**ZFP92 zinc finger protein (Zfp92), Rattus norvegicus [A0ABK0LCL6]**

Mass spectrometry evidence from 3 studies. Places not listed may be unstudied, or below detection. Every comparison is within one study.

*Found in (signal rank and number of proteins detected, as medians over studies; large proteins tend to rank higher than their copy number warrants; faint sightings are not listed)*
* neurointermediate lobe of pituitary	rank 4100 of 7400 (2 studies, 3400 to 4800)
* INS-1E cells	rank 6700 of 10000 (1 study)

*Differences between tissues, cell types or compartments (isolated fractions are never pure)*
* Rattus norvegicus INS-1E cells | nucleus vs total lysate | 2.7× higher (n=3)